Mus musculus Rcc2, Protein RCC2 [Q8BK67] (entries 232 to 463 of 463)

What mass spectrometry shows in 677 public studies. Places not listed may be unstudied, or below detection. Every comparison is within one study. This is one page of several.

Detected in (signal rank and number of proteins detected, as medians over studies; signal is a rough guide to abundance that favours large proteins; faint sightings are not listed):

gonadal white adipocytes | no. 2000 of 7600 (1 study)
skin | no. 1200 of 2600 (4 studies, 380 to 1800)
kidney abscess (Mus musculus with Staphylococcus aureus) | no. 1000 of 2100 (1 study)
cerebellum | no. 1500 of 4500 (10 studies, middle half 1300 to 1800)
peripheral nerve | no. 1200 of 2900 (1 study)
intestinal epithelial cells | no. 2000 of 7300 (1 study)
full-grown oocytes | no. 1400 of 3200 (2 studies, 1300 to 1500)
skeletal muscle | no. 2000 of 6500 (3 studies, 1500 to 4000)
1-cell embryo | no. 1200 of 2500 (1 study)
2-cell embryo | no. 1200 of 2200 (1 study)
diaphragm | no. 2000 of 6100 (1 study)
C2C12 myotubes | no. 1900 of 5400 (2 studies, 940 to 2800)
pericytes | no. 1800 of 5000 (1 study)
midbrain | no. 1900 of 5100 (1 study)
kidney (Mus musculus with Mouse kidney parvovirus) | no. 1200 of 2100 (1 study)
aortic root | no. 1300 of 2400 (1 study)
hippocampal neurons | no. 2300 of 7300 (2 studies, 1600 to 3000)
monocytic MDSCs | no. 1100 of 1900 (1 study)
blood plasma | no. 1400 of 2400 (1 study)
epididymal white adipose tissue | no. 2100 of 5500 (4 studies, 1800 to 2700)
primary neurons | no. 2800 of 9200 (1 study)
lymph node fibroblastic reticular cells | no. 1500 of 2800 (1 study)
synovial fluid | no. 1300 of 2000 (1 study)
cecal contents (microbial community with Mus musculus) | no. 1300 of 1800 (1 study)
abscess interface (Mus musculus with Staphylococcus aureus) | no. 1400 of 2200 (1 study)
brain | no. 2300 of 5800 (34 studies, middle half 1800 to 2700)
striatum | no. 2400 of 6100 (6 studies, 1700 to 2700)
cortex | no. 2500 of 6700 (1 study)
dentate gyrus | no. 1900 of 3800 (2 studies, 1600 to 2100)
sciatic nerve | no. 2200 of 5500 (6 studies, 820 to 2900)
olfactory bulb | no. 1900 of 3600 (3 studies, 1300 to 2100)
reticulocytes | no. 1500 of 2500 (1 study)
kidney | no. 2400 of 5800 (19 studies, middle half 1400 to 2900)
cerebral cortex | no. 2400 of 5600 (12 studies, middle half 2000 to 2900)
liver-recruited macrophages | no. 2200 of 4600 (1 study)
granulosa cells | no. 1800 of 3200 (1 study)
visceral adipose tissue | no. 2500 of 6300 (2 studies, 2300 to 2700)
astrocytes | no. 2600 of 6800 (2 studies, 1700 to 3600)
hippocampus | no. 2300 of 5000 (27 studies, middle half 2000 to 2700)
kidney tubules | no. 2500 of 6100 (2 studies)
subcutaneous adipose tissue | no. 2500 of 6200 (2 studies, 2000 to 3100)
saliva | no. 1700 of 2700 (1 study)
corpus callosum | no. 2400 of 5100 (2 studies, 1800 to 3100)
right atrium | no. 2500 of 5500 (2 studies, 2300 to 2700)
aorta | no. 2300 of 4600 (2 studies)
hypothalamus | no. 2800 of 6700 (4 studies, 2200 to 3300)
alveolar macrophages | no. 2200 of 4000 (1 study)
liver | no. 2600 of 5700 (54 studies, middle half 2200 to 3000)
hepatocytes | no. 3000 of 7600 (3 studies, 2100 to 4300)
hippocampal CA pyramidal cell layer | no. 2100 of 3800 (1 study)
glomerulus | no. 2300 of 4200 (5 studies, 1300 to 3200)
gonadal adipose tissue | no. 2800 of 6400 (1 study)
sperm | no. 2400 of 4700 (2 studies, 2400 to 2500)
left atrium | no. 2600 of 5300 (2 studies, 2400 to 2800)
prefrontal cortex | no. 2700 of 5600 (4 studies, 1700 to 3300)
adipose tissue | no. 2900 of 6500 (1 study)
frontal cortex | no. 2700 of 5400 (2 studies, 2400 to 2900)
brown adipose tissue | no. 2600 of 5300 (6 studies, 2100 to 3500)
heart | no. 2500 of 4900 (14 studies, middle half 2000 to 2900)
brainstem | no. 2600 of 5000 (2 studies, 2200 to 3000)
cortico-hippocampal neurons | no. 2300 of 3800 (1 study)
cardiomyocytes | no. 3000 of 5800 (2 studies, 2100 to 4000)
right ventricle | no. 2800 of 4900 (3 studies, 2600 to 3200)
circle of Willis | no. 2700 of 4000 (1 study)
soleus muscle | no. 2900 of 4600 (2 studies, 2300 to 3500)
heart left ventricle | no. 2800 of 4200 (3 studies, 1900 to 2900)
left ventricle | no. 3000 of 4900 (4 studies, 2700 to 3600)

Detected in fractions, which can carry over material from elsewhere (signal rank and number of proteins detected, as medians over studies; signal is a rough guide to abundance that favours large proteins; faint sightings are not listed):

embryonic stem cells, nuclear extract | no. 26 of 3200 (2 studies, 21 to 30)
embryonic fibroblasts, chromatin gradient fraction 4 | no. 27 of 1900 (1 study)
embryonic stem cells, chromatin | no. 44 of 3400 (6 studies, 32 to 380)
early differentiated embryonic stem cells, chromatin | no. 70 of 4200 (1 study)
embryonic fibroblasts, chromatin gradient fraction 3 | no. 38 of 990 (1 study)
epiblast stem cells, chromatin | no. 78 of 4000 (1 study)
embryonic stem cells, nucleus | no. 150 of 5400 (2 studies, 130 to 170)
induced regulatory T cells, cell surface | no. 140 of 2400 (1 study)
bone marrow c-Kit+ cells, culture medium | no. 110 of 1000 (1 study)
bone marrow neutrophils, neutrophil extracellular traps | no. 250 of 4600 (1 study)
C2C12 cells, cytoplasm | no. 310 of 6900 (1 study)
bone marrow, cytoplasm | no. 320 of 7300 (1 study)
embryonic stem cells, cytosol | no. 280 of 3300 (1 study)
bone marrow neutrophils, neutrophil extracellular traps (Mus musculus with SFTS virus) | no. 330 of 4200 (1 study)
embryonic stem cells, mitotic chromosomes | no. 290 of 3100 (1 study)
embryonic fibroblasts, culture medium | no. 170 of 1000 (1 study)
RAW264.7 cells, phagosomes | no. 290 of 2800 (1 study)
cancer-associated fibroblasts, culture medium | no. 320 of 3400 (1 study)
RAW264.7 cells, culture medium | no. 140 of 680 (1 study)
J774 macrophages, light membranes | no. 320 of 3100 (1 study)
pluripotent stem cells, chromatin | no. 470 of 5600 (1 study)
MH-S cells, extracellular vesicles | no. 410 of 4300 (1 study)
embryonic fibroblasts, chromatin gradient fraction 2 | no. 300 of 1900 (1 study)
stem cells, chromatin | no. 480 of 4300 (1 study)
MC38 cells, culture medium | no. 310 of 1800 (1 study)
SCLC cells, extracellular vesicles | no. 350 of 2300 (1 study)
bone marrow, membranes | no. 730 of 8500 (1 study)
4T1 cells, extracellular vesicles | no. 290 of 1100 (1 study)
iKras PDAC cells, OOPS organic phase | no. 470 of 2600 (1 study)
iKras PDAC cells, RNA-bound proteins (OOPS interface) | no. 490 of 2600 (1 study)
leptotene/zygotene spermatocytes, chromatin | no. 400 of 1700 (1 study)
Neuro-2a cells, soluble fraction | no. 350 of 1300 (1 study)
8661 pancreatic cancer cells, culture medium | no. 530 of 2600 (1 study)
spleen, integral membranes | no. 500 of 2200 (1 study)
frontal cortex, synaptosomes | no. 580 of 3000 (1 study)
pancreatic cancer cells, culture medium | no. 560 of 2800 (1 study)
T-cell blasts, exosomes | no. 690 of 3500 (1 study)
9091 pancreatic cancer cells, culture medium | no. 640 of 2700 (1 study)
pancreas, soluble fraction | no. 780 of 4000 (1 study)
mesothelial cells, cytosol | no. 810 of 4200 (1 study)
brain microvessels, microvascular fragments | no. 1200 of 9100 (1 study)
cortical cultures, culture medium | no. 730 of 2500 (1 study)
heart left ventricle, soluble fraction | no. 1100 of 5500 (1 study)
hepatic stellate cells, cytosol | no. 880 of 3100 (1 study)
C2C12 cells, nucleus | no. 1200 of 5800 (1 study)
gonadal white adipocytes, culture medium | no. 1600 of 6900 (1 study)
lung, nuclear extract | no. 2000 of 7400 (1 study)

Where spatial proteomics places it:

nucleus | liver, RAW264.7 cells

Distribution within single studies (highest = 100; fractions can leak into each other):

blastocyst 100, morula 16, germinal vesicle oocytes 3, metaphase II oocytes 3
glomerular endothelial cells 100, mesangial cells 68, podocytes 37
spleen 100, skeletal muscle 61, cerebellum 43, telencephalon 39, down to liver 25
spleen 100, thymus 72, lung 1
blastocyst 100, morula 46, 8-cell embryo 32, MII oocytes 31, down to 4-cell embryo 26
microglia 100, BV-2 cells 18, cultured microglia 12
cerebellum 100, hippocampus 64, cerebral cortex 48
bone marrow 100, spleen 78, large intestine 34, small intestine 32, down to skeletal muscle 7
paw skin 100, dorsal root ganglion 33, sciatic nerve 15, dorsal spinal cord 14
cerebellum 100, olfactory bulb 71, hippocampus 58, septum 58, down to tectum 50
fractions of 4T1 cells: small extracellular vesicles 100, large extracellular vesicles 57, 2800 g pellet 33, blebbisomes 19, down to motile vesicles 8

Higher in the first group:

blastocysts from C57BL/6J female x PWK/PhJ male mice, cultured in vitro from 8-cell embryos vs full-grown oocytes of C57BL/6J female mice | blastocyst vs full-grown oocyte | 5.3x (n=2)
C2C12 mouse myotubes | sorafenib vs DMSO | 2.2x (n=3)
decellularized extracellular matrix of colon from mice | DSS colitis day 80 vs healthy | 2.4x (n=5)
astrocytes cultured from postnatal cerebral cortex of C57BL/6J mice | EGF + bFGF vs bFGF alone (10-day culture) | 2.1x (n=4)
mouse embryonic fibroblasts and early iPSC colonies during reprogramming with Yamanaka factors | day 3 vs day 0 of reprogramming, wild-type | 2.8x (n=3)
mouse embryonic fibroblasts and early iPSC colonies during reprogramming with Yamanaka factors | day 3 vs day 0 of reprogramming, CYLD-deficient | 1.9x (n=3)
chromatin purified by SPACE from 46C mouse embryonic stem cells | 2i + LIF medium vs serum + LIF medium | 1.5x (n=2)
epididymal visceral white adipose tissue of mice | 4 weeks high-fat diet then 4 weeks chow vs 8 weeks regular chow | 2.7x (n=5)
heart tissue of mice | heterozygous Chchd10 mutant knock-in vs wild type | 1.6x (n=4)
intestinal crypts from 100-day-old Apc+/Min mice | Stard7 intestinal epithelial knockout vs Stard7 floxed control, in Apc+/Min mice | 1.9x (n=5)
intestinal epithelial cells isolated from the colon of mice | wild-type Citrobacter rodentium infection vs uninfected | 1.3x (n=2)
cultured mouse keratinocytes co-cultured with dermal fibroblasts | Foxn1 overexpression vs GFP control, both in normoxia | 1.7x
cultured mouse keratinocytes co-cultured with dermal fibroblasts | Foxn1 overexpression vs GFP control, both in hypoxia | 1.9x
kidney of mice with hepatocyte-specific Uox deletion and control mice | liver-specific Uox knockout vs control | 1.6x (n=6)
liver of male C57BL/6 mice | CCl4 vs olive oil control | 1.5x (n=3)
liver of LAP-tTA/tetO-MYC mice | MYC-driven hepatocellular carcinoma (MYC on) vs normal liver (MYC off) | 3.1x (n=9)
liver of mice | liver-specific Lonp1 knockout vs wild type | 2.3x (n=3)
allograft tumors of mouse melanoma cells grown in C57BL/6 mice | Ndufs4 knockout vs non-targeting control | 1.4x (n=4)
oocyte-like cells (mini-oocytes) induced in culture from mouse embryonic stem cells vs fully grown oocytes collected from ovaries of mice | 4F mini-oocytes (day 21) vs in vivo fully grown oocytes | 4.2x (n=3)
oocyte-like cells (mini-oocytes) induced in culture from mouse embryonic stem cells vs fully grown oocytes collected from ovaries of mice | 8F mini-oocytes (day 21) vs in vivo fully grown oocytes | 3.4x (n=3)
mouse oocytes and pre-implantation embryos, zona pellucida removed | morula vs 8-cell embryo | quantified only in Morula (n=2)
oocytes isolated from mouse ovaries | postnatal day 5 vs day 2 | 2.1x (n=6)
sorted blood reticulocytes of mice | Maea conditional knockout (Vav1-Cre) vs wild type | 1.8x (n=2)
right ventricle of adult mice | high-fat diet, L-NAME and chronic hypoxia vs standard chow diet | 1.7x (n=4)
right ventricle of adult mice | chronic hypoxia added to high-fat diet and L-NAME vs high-fat diet and L-NAME alone | 1.5x (n=5)
sciatic nerve of 4-week-old female mice | spared nerve injury vs sham surgery, 14 days after | 1.8x (n=5)
sciatic nerve of 4-week-old male mice | spared nerve injury vs sham surgery, 14 days after | 1.9x (n=6)
back skin of mice | old vs young | 1.4x (n=4)
tears of adult female mice | corneal abrasion (18 h) vs basal, in Pax6+/+ mice | 3.2x (n=5)

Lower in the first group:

primary B cells from mouse lymph nodes, activated in culture | LPS + IL-4 stimulation vs naive | 1.7x (n=3)
B cells purified from lymph nodes of adult C57BL/6 mice | anti-CD40 + IL-4 (40 h) vs naive | 2x (n=3)
B cells purified from lymph nodes of adult C57BL/6 mice | anti-IgM + anti-CD40 + IL-4 (40 h) vs naive | 1.8x (n=3)
B cells purified from lymph nodes of adult C57BL/6 mice | anti-IgM + IL-4 (40 h) vs naive | 2x (n=3)
single pre-implantation mouse embryos | mTOR inhibitor (5 days) vs normal E4.5 | 1.7x (n=4)
cytoplasmic fraction of bone marrow cells from INR leukemic mice co-cultured with bone marrow endothelial cells | Compound 27 Elovl1 inhibitor (5 days) vs vehicle | 1.6x (n=3)
conditioned medium (secretome) of cultured wild-type mouse bone marrow-derived macrophages | M1 polarisation vs M0, wild-type macrophages | 2.6x (n=4)
primary CD4+ T cells from mice transduced with a Foxk1 vector vs primary CD4+ T cells from mice transduced with an empty vector | FOXK1 overexpression vs empty vector, both activated with CD3/CD28 for 24 h | 1.6x (n=4)
primary CD4+ T cells from mice transduced with a Foxk1 vector vs primary CD4+ T cells from mice transduced with an empty vector | FOXK1 overexpression vs empty vector, both activated with CD3/CD28 for 48 h | 1.7x (n=4)
colon of adult C57BL/6 mice | DSS-induced colitis vs healthy control | 1.6x (n=2)
EpCAM+ colonic epithelial cells sorted from distal colon of C57BL/6 mice | C. rodentium-attached vs non-attached cells, wild-type infection at 6 dpi | 1.5x (n=3)
mouse embryonic fibroblasts and early iPSC colonies during reprogramming with Yamanaka factors | CYLD-deficient vs wild-type, day 3 of reprogramming | 1.9x (n=3)
mouse embryonic fibroblasts and early iPSC colonies during reprogramming with Yamanaka factors | CYLD-deficient vs wild-type, day 4 of reprogramming | 1.7x (n=3)
neutrophils differentiated from mouse Hoxb8 cells for 4 days vs mouse Hoxb8 cell-derived progenitors, before differentiation | day 4 neutrophils vs day 0 progenitors, control cells | 3.3x (n=3)
inguinal white adipose tissue of adult male C57BL/6J mice | high-fat diet-induced obesity vs chow-fed control | 2.7x (n=5)
mini-gut organoids grown from mouse Lgr5+ intestinal stem cells in Matrigel | differentiated enterocyte-like state (Wnt inhibition with IWP-2) vs crypt-like state (Wnt stimulation with CHIR99021) | 1.9x (n=3)
mini-gut organoids grown in Matrigel from mouse Lgr5+ intestinal stem cells | differentiated (Wnt inhibition, IWP-2) vs crypt-like (Wnt stimulation, CHIR99021) | 1.9x (n=3)
kidney of C57BL/6J mice | 4 weeks vs 1 week of age | 3.2x (n=10)
whole lenses of postnatal day 1 C57BL/6J mice vs whole lenses of embryonic day 15.5 C57BL/6J mice | postnatal day 1 vs embryonic day 15.5, wild type | 1.6x (n=3)
liver of male C57BL/6 mice | NPLC0393 vs no NPLC0393, both with CCl4 | 1.4x (n=3)
liver of C57BL/6J mice | 4 weeks vs 1 week of age | 1.8x (n=10)
quiescent primary lung fibroblasts from mice, grown to confluence in culture | 32 °C vs 37 °C, both in 350 mOsm/l medium | 1.3x (n=2)
mouse embryonic fibroblast (MEF) cells | osmotic stress (sucrose 450 mosm/L, 24 h) vs control medium, both mock transfected | 1.5x (n=5)
mouse embryonic fibroblast (MEF) cells | osmotic stress (sucrose 450 mosm/L, 24 h) vs control medium, both Bpgm knockdown | 1.7x (n=5)
SILAC heavy-labelled mouse MIN6 insulinoma cells | lean-mouse adipocyte EVs (ultracentrifugation) vs vehicle | 1.6x (n=4)
neocortex lysate of CD-1 mice | P0 vs E17 | 3.4x (n=3)
oocytes isolated from mouse ovaries | postnatal day 15 vs day 10 | 2.2x (n=6)
primary myoblasts isolated from mouse gastrocnemius muscle and expanded in culture | ERK inhibitor (24 h) vs DMSO | 2.2x (n=3)
serum-free conditioned medium of mouse RAW264.7 macrophage cells | DMXAA (4 h) vs DMSO | 1.9x (n=3)
serum-free culture medium (secretome) of mouse RAW264.7 macrophages | repeated LPS stimulation (LPS-tolerant) vs single LPS stimulation | 2.4x (n=4)
phagosomes isolated from RAW264.7 mouse macrophages | IFN-γ activation vs resting | 2.3x (n=3)
microvesicles isolated from culture medium of mouse RAW 264.7 macrophages | Mycobacterium abscessus infection vs uninfected | 1.7x (n=3)
sorted male germ cells from mouse testis | zygotene vs leptotene spermatocytes | 1.6x (n=3)
flow-sorted splenic CD4+ T cells from Plasmodium chabaudi-infected mice at day 6 of infection | activated (CD11a-positive) vs control (CD11a-negative) CD4+ T cells, in wild-type mice | 1.6x (n=3)
subcutaneous white adipose tissue of male C57BL/6J mice | cold (5 °C) vs thermoneutral (30 °C), 3 weeks | 1.6x (n=5)

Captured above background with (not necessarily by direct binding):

immunoprecipitates from the cytoplasmic fraction of mouse B16 melanoma cells | anti-EZH2 pull-down vs IgG control | 3.2x (n=3)
PIP-bead pull-downs from mouse CD4+ T cells | PI(4,5)P2 beads vs control beads | 3.3x (n=2)
streptavidin pull-downs of EdU-labelled DNA-bound proteins from murine polyomavirus-infected C57 mouse embryonic fibroblasts | EdU pulse vs DMSO control, harvested immediately | 26x (n=5)
anti-FLAG pull-downs from crosslinked chromatin of mouse embryonic stem cells | Morc3-3xFLAG pull-down vs untagged control pull-down | quantified only in Morc3-FLAG (n=3)
anti-FLAG pull-downs from crosslinked chromatin of mouse embryonic stem cells | wild-type Morc3-3xFLAG rescue pull-down vs untagged control pull-down | 25x (n=3)
anti-KLF5 and control IgG immunoprecipitations from mouse E14 embryonic stem cells | KLF5 antibody pull-down vs IgG control | 4.5x (n=3)
streptavidin pull-downs from mouse P19 cells expressing gamma1-COP-ultraID vs streptavidin pull-downs from mouse P19 cells expressing ultraID-Ago2 | gamma1-COP-ultraID pull-down vs Ago2-ultraID pull-down, mock-treated | 14x (n=3)
streptavidin pull-downs from mouse P19 cells expressing gamma2-COP-ultraID vs streptavidin pull-downs from mouse P19 cells expressing ultraID-Ago2 | gamma2-COP-ultraID pull-down vs Ago2-ultraID pull-down, mock-treated | 19x (n=3)
anti-CHD1 pull-downs of crosslinked chromatin from mouse prostate adenocarcinoma epithelial cells vs anti-IgG pull-downs of crosslinked chromatin from mouse prostate adenocarcinoma epithelial cells | CHD1 antibody pull-down vs IgG control pull-down | 5x (n=2)
nucleic acid affinity pull-downs from lysates of mouse RAW 264.7 macrophages | RNA:ISD hybrid vs single-stranded ISD DNA | 11x (n=4)
nucleic acid affinity pull-downs from lysates of mouse RAW 264.7 macrophages | 5' cap1 ssRNA vs 5' hydroxyl ssRNA | quantified only in ssRNA-CAP1 (n=4)
anti-KLF5 and control IgG immunoprecipitations from mouse trophoblast stem cells | KLF5 antibody pull-down vs IgG control | 3.4x (n=3)

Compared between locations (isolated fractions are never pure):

extracellular vesicles from mouse 4T1 breast cancer cells | MoVes vs small EVs | 12x lower (n=3)
extracellular vesicles from mouse 4T1 breast cancer cells | MoVes vs large EVs | 8.4x lower (n=3)
Mus musculus | cerebellum vs frontal cortex | 1.7x higher (n=8)
Mus musculus | dentate gyrus granule cells vs CA pyramidal cells | 5.2x higher (n=2)
Mus musculus | dorsal spinal cord vs dorsal root ganglia | 2.3x lower (n=6)
fractions of E14 mouse embryonic stem cells | nuclear extract vs cytosolic fraction | 5.8x higher (n=2)
FACS-sorted cells from mouse embryonic stem cell-derived gastruloids | BFP-positive vs reporter-negative cells | 1.6x higher (n=3)
Mus musculus | heart vs skeletal muscle | 2x lower (n=4)
Mus musculus | villi vs crypts, both pair-fed | 2.2x lower (n=7)
Mus musculus | kidney vs brain | 1.4x lower (n=2)
Mus musculus nuclear extract | kidney vs liver, ZT4 | 1.5x lower (n=3)
Mus musculus nuclear extract | kidney vs liver, ZT7 | 1.5x lower (n=3)
Mus musculus | abscess vs cortex, 4 days post infection | quantified only in Abscess 4 dpi (n=3)
Mus musculus | liver vs brain | 1.4x lower (n=2)
Mus musculus nuclear extract | lung vs liver, ZT7 | 1.7x higher (n=3)
Mus musculus nuclear extract | lung vs liver, ZT10 | 2.3x higher (n=3)
mouse neural stem cells | nucleus vs whole cell input | 1.7x higher (n=4)
Mus musculus | sorted mast cells vs total peritoneal exudate cells | 1.6x lower (n=6)
Mus musculus | podocytes vs endothelial cells | 2.7x lower (n=5)
Mus musculus | outer nuclear layer vs photoreceptor segments, in control mice | 15x higher (n=6)
Mus musculus | epithelial cell-enriched fraction vs whole jejunum tissue | 1.5x lower (n=9)
Mus musculus T-cell blasts | TIS vs parental cell lysate | 8.9x lower (n=3)
Mus musculus T-cell blasts | exosomes vs parental cell lysate | 3.4x lower (n=3)
Mus musculus T-cell blasts | TIS vs parental cell lysate | 6.3x lower (n=3)
Mus musculus T-cell blasts | exosomes vs parental cell lysate | 2.3x lower (n=3)
Mus musculus | thymus vs spleen | 1.6x lower (n=3)

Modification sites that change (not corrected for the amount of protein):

S48 phosphorylation (Q8BK67): Erk1-knockout, Erk2-null mouse embryonic stem cells expressing analogue-sensitive Erk2 Q103A and inducible cRAF-ErT2 | 4OHT induction of cRAF-ErT2 (2 h) vs non-induced, both with DMSO | 2.3x lower (n=3)
S48 phosphorylation (Q8BK67): Erk1-knockout, Erk2-null mouse embryonic stem cells expressing analogue-sensitive Erk2 Q103A and inducible cRAF-ErT2 | 1-NM-PP1 vs DMSO pretreatment, both with 4OHT induction | 1.8x higher (n=3)
S49 phosphorylation (Q8BK67): Erk1-knockout, Erk2-null mouse embryonic stem cells expressing analogue-sensitive Erk2 Q103A and inducible cRAF-ErT2 | 4OHT induction of cRAF-ErT2 (2 h) vs non-induced, both with DMSO | 2x lower (n=3)
S49 phosphorylation (Q8BK67): Erk1-knockout, Erk2-null mouse embryonic stem cells expressing analogue-sensitive Erk2 Q103A and inducible cRAF-ErT2 | 1-NM-PP1 vs DMSO pretreatment, both with 4OHT induction | 1.8x higher (n=3)